**rpl21.L – 60S ribosomal protein L21 in Xenopus laevis**

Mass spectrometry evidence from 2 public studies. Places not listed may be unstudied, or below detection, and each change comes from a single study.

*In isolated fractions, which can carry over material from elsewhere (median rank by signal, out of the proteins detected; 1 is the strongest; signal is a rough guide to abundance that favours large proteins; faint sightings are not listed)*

- D11 blastomere, aspirated subcellular portion  rank 130 of 1200 (1 study)

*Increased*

- dexamethasone (16 h) vs not induced, in Xenopus laevis A6-MCI kidney epithelial cells (inducible Multicilin): 1.8x (n=3)
- dexamethasone (24 h) vs not induced, in Xenopus laevis A6-MCI kidney epithelial cells (inducible Multicilin): 2.3x (n=3)
- dexamethasone (48 h) vs not induced, in Xenopus laevis A6-MCI kidney epithelial cells (inducible Multicilin): 1.9x (n=3)